**BAHD acyltransferase DCR (DCR), Arabidopsis thaliana [Q9FF86]**

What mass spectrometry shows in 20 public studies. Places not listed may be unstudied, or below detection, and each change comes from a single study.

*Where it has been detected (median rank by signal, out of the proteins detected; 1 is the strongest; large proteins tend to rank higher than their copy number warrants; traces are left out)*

- embryo — no. 480 of 1900 (1 study)
- shoot — no. 1700 of 4100 (4 studies, 1500 to 3100)
- rosette — no. 2100 of 4000 (2 studies, 1400 to 2800)
- whole plant — no. 3300 of 7600 (2 studies, 2600 to 4100)
- seedling — no. 2900 of 5400 (9 studies, middle half 2100 to 3100)

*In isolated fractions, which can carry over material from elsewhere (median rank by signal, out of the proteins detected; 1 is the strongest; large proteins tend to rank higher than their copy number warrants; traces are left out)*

- inflorescence, nuclei-enriched extract — no. 960 of 3200 (1 study)

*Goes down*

- seeds of Arabidopsis thaliana accession Cvi-0 | imbibed (48 h) vs after-ripened seeds, monosomal fraction | quantified only in Cvi AR mono (n=3)
- whole seedlings of Arabidopsis thaliana Col-0 grown 3 days in the dark | 24 h white light vs 0 h (etiolated) | 1.9-fold (n=3)
- 8-day-old dark-grown seedlings of Arabidopsis thaliana | lon1-1 mutant vs wild type Col-0 | 2.7-fold (n=3)
- Arabidopsis thaliana plants | carbon starvation vs control with carbon, in atg5 knockout | 4.4-fold (n=4)
- Arabidopsis thaliana plants | nitrogen starvation vs control with nitrogen, in atg5 knockout | 1.9-fold (n=4)
- Arabidopsis thaliana plants | carbon starvation vs control with carbon, in atg7 knockout | 6.8-fold (n=4)
- Arabidopsis thaliana plants | nitrogen starvation vs control with nitrogen, in atg7 knockout | 1.5-fold (n=4)
- Arabidopsis thaliana plants | carbon starvation vs control with carbon, in atg8 nine-gene mutant | 6.6-fold (n=4)